**Polar metabolites of human SEM leukemia cells lacking SLC31A1 and expressing Ciona alternative oxidase**

SLC31A1 (CTR1) is the main copper importer of human cells, and copper is needed by cytochrome c oxidase, complex IV of the respiratory chain. These SEM leukemia cells had SLC31A1 disrupted with one of two CRISPR guides and were sorted for loss of the protein. They also stably express alternative oxidase (AOX) from the sea squirt Ciona intestinalis, which passes electrons from ubiquinol straight to oxygen and so bypasses complexes III and IV. The cells were grown in RPMI-1640 with 10% fetal bovine serum and measured by HILIC LC-MS.

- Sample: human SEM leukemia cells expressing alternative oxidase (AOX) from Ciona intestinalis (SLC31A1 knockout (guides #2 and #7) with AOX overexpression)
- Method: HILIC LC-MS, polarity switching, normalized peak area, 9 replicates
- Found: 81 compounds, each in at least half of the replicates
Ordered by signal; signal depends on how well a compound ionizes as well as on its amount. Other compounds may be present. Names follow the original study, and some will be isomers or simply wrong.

- Phosphocholine
- Proline
- Glycerophosphocholine
- Glutamine
- Arginine
- Glutamic acid
- Asparagine
- ADP
- Malic acid
- Isoleucine
- Glutathione
- Citric acid
- Taurine
- Creatine
- Leucine
- Histidine
- Carnitine
- Tyrosine
- UDP
- Methionine
- Palmitic acid
- NAD+
- AMP
- Alanine
- Sarcosine
- GDP
- Threonine
- Methionine sulfoxide
- Valine
- S-Adenosylmethionine
- CAR 2:0
- Succinic acid
- Fructose
- Mannose
- 2-Oxobutyric acid
- Tryptophan
- CDP
- CAR 4:0
- Hypotaurine
- Pyridoxine
- UDP-GlcNAc
- Glycerol 3-phosphate
- Adenine
- beta-Alanine
- cis-Aconitic acid
- Serine
- Fumaric acid
- NADH
- Citrulline
- DHAP
- GMP
- Nicotinamide
- Ornithine
- UMP
- Argininosuccinic acid
- Aspartic acid
- trans-Urocanic acid
- Lysine
- Glycine
- 3-Phosphoglyceric acid
- Asymmetric dimethylarginine
- Fructose 6-phosphate or Glucose 1-phosphate
- IMP
- Cystathionine
- Sedoheptulose 7-phosphate
- Acetyl-CoA
- Xanthosine
- Glutathione disulfide
- S-Adenosylhomocysteine
- NADPH
- 5'-Methylthioadenosine
- Kynurenine
- CAR 3:0
- Fructose 1,6-bisphosphate
- FAD
- Phosphoenolpyruvic acid
- Homocitrulline
- Carnosine
- Phosphocreatine
- NADP+
- Succinyl-CoA

Phosphocholine, proline and glycerophosphocholine lead the list, followed by abundant amino acids, ADP, malate and citrate. The list combines cells made with two different SLC31A1 guides. Peak areas also reflect how well each compound ionizes, so ranks between metabolites are approximate.